Title: HSPBP1 (Uncharacterized protein) in Gallus gallus

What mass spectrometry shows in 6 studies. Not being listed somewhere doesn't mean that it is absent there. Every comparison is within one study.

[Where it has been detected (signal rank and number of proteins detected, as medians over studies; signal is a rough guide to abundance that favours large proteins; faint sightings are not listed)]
  midbrain	#500 of 5800 (1 study)
  skeletal muscle	#420 of 1000 (1 study)
  liver	#690 of 1200 (1 study)
  breast muscle	#830 of 1300 (1 study)
  chondrogenic micromass culture	#2000 of 5900 (1 study)
  DT40 cells	#3000 of 6100 (1 study)

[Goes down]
  day 6 vs day 1 of chondrogenic culture — chondrogenic micromass cultures from chicken embryonic limb bud chondroprogenitor cells — 1.6-fold (n=3)

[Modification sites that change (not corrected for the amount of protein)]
  T321 phosphorylation (A0A1D5P628): diapause (cold storage at 16 °C for about a week) vs fresh — chicken embryos (blastoderm) — 1.6-fold higher (n=3)
  T321 phosphorylation (A0A1D5P628): 4 h incubation at 37.8 °C vs diapause — chicken embryos (blastoderm) — 1.6-fold lower (n=3)